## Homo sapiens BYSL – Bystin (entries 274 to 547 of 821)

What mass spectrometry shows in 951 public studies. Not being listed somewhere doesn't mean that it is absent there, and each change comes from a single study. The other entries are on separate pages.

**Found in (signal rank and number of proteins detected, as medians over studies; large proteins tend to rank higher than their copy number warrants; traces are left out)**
  peripheral blood leukocytes — #1600 of 4100 (1 study)
  A549-hACE2 cells (Homo sapiens with Severe acute respiratory syndrome coronavirus 2) — #2100 of 6700 (1 study)
  MUTZ-3 cells — #1700 of 4200 (1 study)
  bronchial epithelial cells (Homo sapiens with Severe acute respiratory syndrome coronavirus 2) — #1900 of 5400 (1 study)
  MCF-7 cells — #2000 of 6100 (22 studies, middle half 1700 to 2500)
  ACHN cells — #1500 of 3400 (1 study)
  iPSC-derived neuronal cells — #2300 of 7600 (1 study)
  iPSC-derived midbrain progenitor cells — #2100 of 6700 (1 study)
  placenta barrier model — #2200 of 7000 (1 study)
  SK-N-BE(2) cells — #2100 of 6600 (2 studies, 1300 to 2900)
  MDA-MB-435 cells — #1200 of 2000 (1 study)
  HFF-1 cells — #1900 of 5400 (3 studies, 1400 to 2000)
  HFFF2 cells (Homo sapiens with Human betaherpesvirus 5) — #2200 of 6800 (1 study)
  AML cells — #2000 of 5800 (4 studies, 1400 to 3200)
  Panc-1 cells — #2100 of 6600 (5 studies, 1300 to 2500)
  colon organoids — #2300 of 7500 (1 study)
  HSB-2 cells — #1500 of 3300 (1 study)
  NCH82 cells — #1400 of 2600 (1 study)
  IGROV1 cells — #1900 of 5200 (1 study)
  HFFF-TERT fibroblasts (Homo sapiens with Vaccinia virus) — #2200 of 6900 (2 studies, 2100 to 2400)
  IMR-90 cells — #2300 of 7500 (1 study)
  SK-MEL-239 cells — #1900 of 4700 (1 study)
  A549 cells (Homo sapiens with Influenza B virus) — #2000 of 5300 (1 study)
  PEER cells — #1600 of 3400 (1 study)
  N/TERT keratinocytes — #1900 of 4700 (1 study)
  KARPAS-45 cells — #1600 of 3400 (1 study)
  A-498 cells — #2000 of 5300 (2 studies, 1800 to 2200)
  HSC-6 cells — #1600 of 3200 (1 study)
  colorectal tumor — #2500 of 8000 (2 studies, 1800 to 3100)
  intrahepatic cholangiocarcinoma cell lines — #1400 of 2700 (1 study)
  bone marrow mesenchymal stem cells — #2100 of 5500 (2 studies, 1700 to 2400)
  SF188 cells — #1500 of 2800 (1 study)
  PNT1A cells — #2000 of 5300 (1 study)
  iPSC-derived cardiomyocyte differentiation culture — #1800 of 4400 (1 study)
  KBM-7 cells — #2400 of 7500 (1 study)
  KMS-34 cells — #1900 of 4700 (1 study)
  Huh1 cells — #2100 of 5900 (2 studies, 1800 to 2500)
  A549-hACE2 cells — #2300 of 6700 (1 study)
  glioblastoma cells — #2200 of 6400 (5 studies, 1100 to 4100)
  kidney tubular epithelial cells — #2700 of 9200 (1 study)
  RH36 cells — #1800 of 4300 (1 study)
  CD8+ CAR-T cells — #2300 of 6400 (1 study)
  Huh7 xenograft tumor (Homo sapiens with Mus musculus) — #1900 of 4400 (1 study)
  ovarian clear cell carcinoma cells — #2200 of 6100 (1 study)
  HFFF-TERT fibroblasts — #2400 of 6900 (2 studies, 2200 to 2500)
  colorectal cancer organoids — #2300 of 6300 (2 studies, 1600 to 2900)
  RPMI-8226 cells — #2300 of 6200 (2 studies, 2200 to 2300)
  Panc 10.05 cells — #2100 of 5500 (1 study)
  H441 cells — #2500 of 7600 (3 studies, 1700 to 2500)
  acute myeloid leukemia cells — #1900 of 4300 (1 study)
  CD4+ CAR-T cells — #2100 of 5100 (1 study)
  cerebral organoids — #2400 of 6800 (5 studies, 1700 to 4300)
  Ishikawa cells — #2400 of 6800 (1 study)
  JSQ-3 cells — #1600 of 3300 (1 study)
  urothelial cells (Homo sapiens with BK polyomavirus) — #2500 of 7500 (1 study)
  lentoid bodies — #2700 of 8700 (1 study)
  LM3 cells — #2100 of 5300 (1 study)
  embryoid bodies — #2500 of 7200 (1 study)
  NCI-H292 cells — #1300 of 2000 (1 study)
  urothelial tumoroids — #1800 of 3800 (1 study)
  kidney endothelial cells — #2700 of 8500 (1 study)
  peripheral blood leukemia cells — #2200 of 5600 (3 studies, 1900 to 2400)
  aortic endothelial cells — #2300 of 6100 (2 studies, 2100 to 2500)
  HCT-15 cells — #2300 of 5900 (2 studies, 1200 to 3300)
  LN-18 cells — #1400 of 2300 (1 study)
  451Lu cells — #1900 of 4000 (1 study)
  HepAD38 cells — #2000 of 4400 (1 study)
  SKOV3-IP1 cells — #2400 of 6300 (1 study)
  BE(2)-C cells — #2200 of 5400 (2 studies, 2000 to 2400)
  urothelial cells — #2600 of 7500 (1 study)
  92-1 cells — #1600 of 2900 (1 study)
  A549 cells (Homo sapiens with Severe acute respiratory syndrome coronavirus 2) — #2000 of 4500 (3 studies, 1700 to 2200)
  WM239A cells — #2500 of 7200 (1 study)
  AsPC-1 cells — #2400 of 6700 (1 study)
  ALL-SIL cells — #1700 of 3300 (1 study)
  lung endothelial cells — #2800 of 8500 (1 study)
  LPS141 cells — #2500 of 6600 (1 study)
  AC16 cells (Homo sapiens with Severe acute respiratory syndrome coronavirus 2) — #2000 of 4400 (1 study)
  breast tumor — #2100 of 4700 (4 studies, 1900 to 3100)
  IMR-32 cells — #1700 of 3200 (1 study)
  MRC-5 cells (Homo sapiens with Simian adenovirus Y25 with Severe acute respiratory syndrome coronavirus 2) — #2300 of 5900 (1 study)
  cultured cancer cells — #2800 of 8300 (1 study)
  U251 cells — #2500 of 6600 (2 studies, 2300 to 2700)
  urothelial tumor cells — #1900 of 3700 (1 study)
  CD34+ bone marrow cells — #2000 of 4100 (1 study)
  H1792 cells — #1700 of 2900 (1 study)
  ARPE-19 cells — #2500 of 6600 (2 studies, 2400 to 2600)
  BT-20 cells — #2400 of 6000 (2 studies, 2200 to 2600)
  Caki-2 cells — #1800 of 3300 (1 study)
  RC-K8 cells — #2700 of 7800 (1 study)
  trophoblast stem cells — #2200 of 5200 (2 studies, 1900 to 2600)
  HFFF2 cells — #2500 of 6700 (1 study)
  PC-3 and PC-3M cells — #1600 of 2600 (1 study)
  breast cell lines — #1500 of 2300 (1 study)
  CD8+ T cells — #1700 of 2900 (1 study)
  OKF6/TERT1 cells — #2000 of 4100 (1 study)
  SCC13 cells — #2100 of 4400 (1 study)
  SCaBER cells — #2300 of 5400 (1 study)
  cardiac microtissue — #1800 of 3300 (1 study)
  HBLAK cells — #1500 of 2400 (1 study)
  OMM2.5 cells — #1800 of 3400 (1 study)
  VCaP cells — #2500 of 6300 (2 studies, 2000 to 3000)
  mesenchymal stem cells — #2600 of 6900 (2 studies, 2400 to 2700)
  WPMY-1 cells — #1700 of 3100 (1 study)
  HPAF-II cells — #2200 of 4900 (1 study)
  786-O cells — #1500 of 2200 (1 study)
  MKL-1 cells (Homo sapiens with Merkel cell polyomavirus) — #2000 of 3900 (1 study)
  dermal lymphatic endothelial cells — #2100 of 4600 (1 study)
  Patu-T cells — #1700 of 2800 (1 study)
  RPE1 cells — #2000 of 3800 (4 studies, 870 to 2200)
  BT-549 cells — #2400 of 5900 (4 studies, 1300 to 2900)
  jejunal enteroids — #2600 of 6700 (1 study)
  HCCLM3 cells — #2400 of 5800 (1 study)
  NCI-H660 cells — #3100 of 9500 (1 study)
  SCC-25 cells — #1800 of 3300 (1 study)
  SQ20B cells — #1800 of 3200 (1 study)
  CD34+ hematopoietic stem/progenitor cells — #2700 of 7000 (1 study)
  endothelial colony forming cells — #2900 of 8300 (1 study)
  C3A cells — #1900 of 3400 (1 study)
  pericytes — #2600 of 6500 (1 study)
  WM-266-4 cells — #1600 of 2500 (1 study)
  DKFZ-BT40 cells — #2400 of 5600 (1 study)
  lung adenocarcinoma cells — #2700 of 7100 (2 studies, 1200 to 4200)
  SK-HEP-1 cells — #1900 of 3600 (1 study)
  induced neurons — #2700 of 6700 (4 studies, 2100 to 4100)
  peripheral blood AML blasts — #2400 of 5500 (1 study)
  PEO1 cells — #2600 of 6300 (1 study)
  TT cells — #2900 of 8100 (1 study)
  WaGa cells (Homo sapiens with Merkel cell polyomavirus) — #2100 of 4200 (1 study)
  activated CD4+ T cells — #1900 of 3400 (1 study)
  naive T cells — #2400 of 5400 (1 study)
  diffuse intrinsic pontine glioma cells — #1700 of 2600 (1 study)
  SeAx cells — #1900 of 3500 (1 study)
  SK-OV-3 cells — #2300 of 4800 (3 studies, 2300 to 2800)
  SW1990 cells — #2800 of 7000 (1 study)
  OVCAR-8 cells — #2600 of 6000 (3 studies, 1100 to 3000)
  COR-L24 cells — #3100 of 8500 (1 study)
  H226 cells — #1900 of 3100 (1 study)
  liver endothelial cells — #3100 of 8400 (1 study)
  THP-1 macrophages (Homo sapiens with Vaccinia virus) — #2800 of 7200 (1 study)
  GSC456 glioblastoma stem cells — #2800 of 7000 (1 study)
  KM12L4a cells — #2500 of 5600 (1 study)
  pericytes (Homo sapiens with Human immunodeficiency virus 1 with Severe acute respiratory syndrome coronavirus 2) — #2700 of 6500 (1 study)
  luminal progenitor cells — #2600 of 5800 (1 study)
  pericytes (Homo sapiens with Severe acute respiratory syndrome coronavirus 2) — #2700 of 6500 (1 study)
  143B cells — #2300 of 4500 (1 study)
  keratinocytes — #2100 of 4000 (5 studies, 1600 to 3100)
  blood outgrowth endothelial cells — #3100 of 8300 (1 study)
  LOUCY cells — #2000 of 3600 (1 study)
  OVSAHO cells — #2400 of 5000 (1 study)
  iPSC-derived cardiomyocytes — #2700 of 6400 (4 studies, 1600 to 3000)
  KGN cells — #2200 of 4100 (3 studies, 2100 to 2600)
  liver sinusoidal endothelial cells — #2800 of 6800 (1 study)
  HMEC-1 cells — #2000 of 3300 (1 study)
  MRC-5 cells — #2600 of 5900 (1 study)
  cardiac endothelial cells — #3100 of 8400 (1 study)
  pancreatic stellate cells — #2200 of 4200 (1 study)
  medulloblastoma tumor — #3100 of 8300 (1 study)
  neural progenitor cells — #2900 of 7300 (3 studies, 1300 to 3000)
  HaCaT cells (Homo sapiens with Human alphaherpesvirus 1) — #2600 of 5800 (1 study)
  DKFZ-BT66 cells — #2600 of 5700 (1 study)
  dermal fibroblasts — #2600 of 5800 (5 studies, 1700 to 3400)
  osteoblasts — #2900 of 7100 (1 study)
  CuFi-5 cells — #2100 of 3700 (1 study)
  stem cell-derived islets — #2400 of 4700 (1 study)
  CaOV3 cells — #2500 of 5000 (1 study)
  A1847 cells — #2300 of 4400 (1 study)
  cervical squamous cell carcinoma cells — #2800 of 6300 (1 study)
  organotypic epidermis — #2900 of 6700 (1 study)
  SW1463 cells — #3300 of 8600 (1 study)
  NCI-H2030 cells — #2600 of 5600 (2 studies, 2500 to 2800)
  HFFF-TERT fibroblasts (Homo sapiens with Human betaherpesvirus 5) — #2900 of 7000 (2 studies, 1800 to 4100)
  NCI-H1650 cells — #2000 of 3300 (1 study)
  prostate cancer organoids — #3000 of 7100 (1 study)
  BeWo b30 cells — #2200 of 4000 (1 study)
  H1975 cells — #1900 of 3000 (1 study)
  NIH:OVCAR-3 cells — #2500 of 4900 (1 study)
  SiHa cells (Homo sapiens with Human papillomavirus type 16) — #2200 of 3900 (1 study)
  mesangial cells — #2900 of 6800 (1 study)
  THP-1 macrophages — #2600 of 5500 (6 studies, 2500 to 3500)
  skin organoid epidermis — #3000 of 7100 (1 study)
  THP-1 cells (Homo sapiens with Mycobacterium marinum) — #2000 of 3100 (1 study)
  mammary xenograft tumor (Homo sapiens with Mus musculus) — #3200 of 8100 (1 study)
  skin fibroblasts — #2500 of 4900 (4 studies, 1400 to 3600)
  HFF-1 cells (Homo sapiens with Monkeypox virus) — #2000 of 3000 (1 study)
  foreskin fibroblasts — #2500 of 4900 (2 studies, 1800 to 3300)
  induced hepatocytes — #2800 of 5900 (1 study)
  OCI cells — #1900 of 2900 (1 study)
  MDA-MB-415 cells — #2300 of 4000 (1 study)
  trophectoderm stem cells — #2000 of 3000 (1 study)
  AML blasts — #2800 of 5800 (2 studies, 2200 to 3400)
  memory T cells — #2700 of 5500 (1 study)
  UPMM3 cells — #2100 of 3200 (1 study)
  SK-N-SH cells — #2100 of 3300 (1 study)
  blastocyst — #2800 of 5800 (1 study)
  colorectal adenoma — #2700 of 5200 (2 studies, 2000 to 3400)
  SK-N-SH cells (Homo sapiens with Japanese encephalitis virus) — #2100 of 3200 (1 study)
  myotubes — #2600 of 4800 (1 study)
  CD4+CCR6+ T cells — #2700 of 5000 (1 study)
  HSMM-C3 cells — #2400 of 4100 (1 study)
  medulloblastoma — #3300 of 7700 (2 studies, 3100 to 3600)
  skin — #2700 of 4700 (1 study)
  skin tumor — #3100 of 6500 (1 study)
  SK-N-SH cells (Homo sapiens with West Nile virus) — #2200 of 3200 (1 study)
  HLE-B3 cells — #2600 of 4600 (1 study)
  iPSC-derived neural cells — #3500 of 8300 (1 study)
  telencephalic organoids — #3000 of 5900 (1 study)
  induced regulatory T cells — #2300 of 3500 (1 study)
  bone marrow plasma cells — #2600 of 4400 (2 studies, 1900 to 3300)
  Capan-2 cells — #2800 of 4900 (1 study)
  BxPC-3 cells — #2300 of 3400 (2 studies)
  epidermis of skin equivalent — #2400 of 3700 (1 study)
  liver metastasis — #3300 of 7000 (1 study)
  pancreatic neuroendocrine neoplasm — #3300 of 7000 (1 study)
  tonsil — #2800 of 5000 (1 study)
  dental pulp stem cells — #2600 of 4400 (1 study)
  NBL-S cells — #2500 of 3900 (1 study)
  C-28/I2 cells — #2500 of 3800 (1 study)
  endothelial cells — #2600 of 4300 (1 study)
  PeTa cells — #2400 of 3700 (1 study)
  HFFF-TERT fibroblasts (Homo sapiens with human cytomegalovirus) — #3100 of 5800 (1 study)
  monocyte-derived macrophages — #3200 of 6300 (2 studies, 2500 to 4000)
  enteroids — #3200 of 6300 (1 study)
  iPSC-derived microglia — #3300 of 6700 (2 studies, 3100 to 3500)
  limbal epithelial stem cells — #2600 of 4100 (1 study)
  liver — #3000 of 5300 (3 studies, 450 to 4500)
  NLF cells — #2500 of 3600 (1 study)
  iPSC-derived astrocytes (Homo sapiens with JC polyomavirus) — #3600 of 7600 (1 study)
  astrocytes — #2900 of 4800 (2 studies, 2300 to 3400)
  cardiac organoids — #3400 of 6600 (1 study)
  valve interstitial cells — #3600 of 7600 (1 study)
  midbrain organoids — #3300 of 6300 (1 study)
  mammary epithelial and breast cancer cell lines — #2700 of 4300 (1 study)
  coronary artery endothelial cells — #2900 of 4800 (1 study)
  iPSC-derived retinal pigment epithelium — #3700 of 7600 (1 study)
  low-grade serous ovarian carcinoma cell lines — #3200 of 5500 (1 study)
  lung microvascular endothelial cells — #2900 of 4600 (1 study)
  gingival fibroblasts (Homo sapiens with Human alphaherpesvirus 1) — #3100 of 5200 (1 study)
  exocrine pancreas — #3300 of 5800 (2 studies, 2800 to 3800)
  neurons — #3300 of 5800 (1 study)
  double-positive cells — #3300 of 5800 (1 study)
  AMO-1 cells — #3200 of 5300 (1 study)
  lung — #4400 of 9800 (2 studies, 3300 to 5500)
  proximal tubular epithelial cells — #3600 of 6400 (1 study)
  aortic smooth muscle cells — #3300 of 5300 (1 study)
  differentiated neural progenitor cells — #3500 of 5900 (1 study)
  bone marrow mesenchymal stromal cells — #3400 of 5800 (1 study)
  retinal pigment epithelium — #3800 of 7100 (1 study)
  peripheral blood mononuclear cells — #3600 of 6300 (3 studies, 3500 to 3800)
  tumor — #3600 of 6200 (1 study)
  LX-2 cells — #3900 of 7300 (2 studies, 3000 to 4800)
  cortical organoids — #3200 of 4900 (1 study)
  ovarian tumor — #3900 of 7300 (3 studies, 2800 to 5000)
  astrocytes (Homo sapiens with Severe acute respiratory syndrome coronavirus 2) — #3500 of 5600 (1 study)
  metastatic pancreatic ductal adenocarcinoma tumor — #3900 of 7000 (1 study)
  astrocytes (Homo sapiens with Human immunodeficiency virus 1 with Severe acute respiratory syndrome coronavirus 2) — #3500 of 5600 (1 study)
  lung tumor — #3900 of 6800 (2 studies, 3800 to 4000)
  pancreas — #3800 of 6200 (1 study)
  iPSC-derived astrocytes — #4000 of 6900 (3 studies, 2600 to 4500)
  breast — #3900 of 6600 (2 studies, 2700 to 5100)
  granulosa cells — #3600 of 5700 (1 study)
  exocrine pancreas parenchyma — #3700 of 5900 (1 study)
  fibroblasts (Homo sapiens with Murine respirovirus) — #4200 of 7300 (1 study)
  synovial fibroblasts — #3800 of 6000 (1 study)
  synovial membrane — #4100 of 7000 (1 study)
  KURAMOCHI cells — #3500 of 5100 (1 study)
  hepatocytes — #3600 of 5200 (1 study)
  hepatic stellate cells — #4000 of 6400 (1 study)
  craniopharyngioma — #3700 of 5300 (1 study)
  transplanted colon organoids — #4200 of 6700 (1 study)
  iPSC-derived macrophages — #5000 of 9100 (1 study)
  pancreatic islets — #4300 of 6900 (1 study)
  kidney cortex — #4200 of 6200 (1 study)
  pancreatic tumor — #4900 of 8200 (2 studies, 4600 to 5200)